Zea mays LOC100382805 (Glucose-6-phosphate isomerase)

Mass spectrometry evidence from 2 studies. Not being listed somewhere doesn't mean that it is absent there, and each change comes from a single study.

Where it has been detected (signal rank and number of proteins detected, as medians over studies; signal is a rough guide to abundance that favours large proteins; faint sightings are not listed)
  leaf	no. 470 of 1400 (2 studies, 340 to 600)
  root	no. 530 of 1100 (2 studies, 480 to 580)

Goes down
  PEG osmotic stress vs control in tolerant line [leaves of popcorn maize seedlings of the osmotic-tolerant inbred line 1824-2]: 1.8x (n=3)
  PEG osmotic stress vs control in sensitive line [leaves of popcorn maize seedlings of the osmotic-sensitive inbred line 1877-3]: 7.5x (n=3)